Protein changes in rat thoracic spinal cord 72 hours after contusion injury versus sham surgery

Adult female rats received a controlled impact to the spinal cord at the tenth thoracic segment, and the injured segment was collected three days later. Sham-operated rats had the same laminectomy without impact. The study used this comparison to look for proteins linked to injury, such as the ER chaperone and disulfide isomerase PDIA6.

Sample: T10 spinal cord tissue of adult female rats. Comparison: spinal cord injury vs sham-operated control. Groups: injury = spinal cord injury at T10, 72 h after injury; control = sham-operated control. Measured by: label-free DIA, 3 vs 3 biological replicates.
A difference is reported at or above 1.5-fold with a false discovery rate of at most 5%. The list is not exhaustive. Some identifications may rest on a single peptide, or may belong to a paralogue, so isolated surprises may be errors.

Of 2794 proteins compared, 46 were higher and 3 lower in “injury” than in “control”.

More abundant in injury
Defa [Q62715]: 37-fold, 3/3 agree; S100a9 [P50116]: 29-fold, 3/3 agree; Slc4a1 [P23562]: 22-fold, 3/3 agree; C8b [P55314]: 12-fold, 3/3 agree; Cyba [Q62737]: 9.6-fold, 3/3 agree; Lbr [O08984]: 9.4-fold, 2/2 agree; C4bpa [Q63514]: 9.1-fold, 3/3 agree; Fetub [Q9QX79]: 9-fold, 3/3 agree; F10 [Q63207]: 8.9-fold, 2/2 agree; Serpina3n [P09006]: 8.6-fold, 3/3 agree; Hba1 [P01946]: 8.4-fold, 3/3 agree; Lgals5 [P47967]: 8.3-fold, 3/3 agree; Fn1 [P04937]: 7.5-fold, 3/3 agree; S100a8 [P50115]: 7.2-fold, 3/3 agree; Crp [P48199]: 6.3-fold, 3/3 agree; Plg [Q01177]: 6.3-fold, 3/3 agree; Arhgef37 [A1IGU3]: 5.9-fold, 3/3 agree; Lgmn [Q9R0J8]: 5.6-fold, 3/3 agree; F12 [D3ZTE0]: 5.6-fold, 3/3 agree; Txnip [Q5M7W1]: 5.5-fold, 3/3 agree; Enpp3 [P97675]: 5.5-fold, 3/3 agree; Ig kappa chain C region, B allele (P01835): 5.1-fold, 3/3 agree; Serpina3k [P05545]: 5.1-fold, 3/3 agree; Apoa2 [P04638]: 5-fold, 3/3 agree; Grm5 [P31424]: 4.9-fold, 3/3 agree; Nes [P21263]: 4.7-fold, 3/3 agree.
Ptpn6 [P81718]: 4.5-fold, 3/3 agree; Cd1d [Q63493]: 4.3-fold, 3/3 agree; Anxa1 [P07150]: 4.2-fold, 3/3 agree; Aldh16a1 [Q3T1L0]: 4.1-fold, 3/3 agree; Xdh [P22985]: 3.8-fold, 3/3 agree; Fgg [P02680]: 3.3-fold, 3/3 agree.

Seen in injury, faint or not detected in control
Gp1bb [Q9JJM7]: 3/3 replicates; Np4 [Q62714]: 3/3 replicates; Apoc3 [P06759]: 3/3 replicates; Alox15 [Q02759]: 3/3 replicates; Atp2a3 [P18596]: 3/3 replicates; Yod1 [Q32Q05]: 3/3 replicates; Timp3 [P48032]: 3/3 replicates; Acox3 [Q63448]: 3/3 replicates; Sdf4 [Q91ZS3]: 3/3 replicates; Homer3 [Q9Z2X5]: 3/3 replicates; Alox12 [F1LQ70]: 3/3 replicates; Tle3 [Q9JIT3]: 3/3 replicates; Lyar [Q6AYK5]: 3/3 replicates.
Huwe1 [P51593]: 3/3 replicates.

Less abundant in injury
Phyhd1 [Q5BJP9]: 11-fold, 2/2 agree; Syngr1 [Q62876]: 7.9-fold, 2/2 agree; Rab3d [Q63942]: 3.2-fold, 3/3 agree.

The rises are dominated by neutrophil proteins (defensins, S100-A8 and S100-A9, the NADPH oxidase subunit Cyba), red-cell and platelet proteins (band 3, hemoglobin, GPIb beta) and plasma proteins such as complement, coagulation factors, fetuin-B and C-reactive protein, reflecting hemorrhage, blood-brain barrier breakdown and leukocyte infiltration into the lesion. Serpina3n, nestin, annexin A1 and legumain point to reactive glia and macrophages. Much of the change therefore reflects altered cell and blood content of the injured segment, not only changes within resident neural cells.